# haloacid dehalogenase-like hydrolase domain containing 1 (PUDP), Equus caballus [ENSECAP00000006984]

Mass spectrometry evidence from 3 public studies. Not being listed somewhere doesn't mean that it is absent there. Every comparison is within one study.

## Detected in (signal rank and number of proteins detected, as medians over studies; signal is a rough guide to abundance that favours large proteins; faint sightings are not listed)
• yolk sac fluid  no. 16 of 660 (1 study)
• myofibroblasts  no. 1500 of 3200 (1 study)
• right ventricle  no. 2700 of 4600 (1 study)
• right atrium  no. 2800 of 4800 (1 study)
• left atrium  no. 2800 of 4500 (1 study)
• left ventricle  no. 2800 of 4500 (1 study)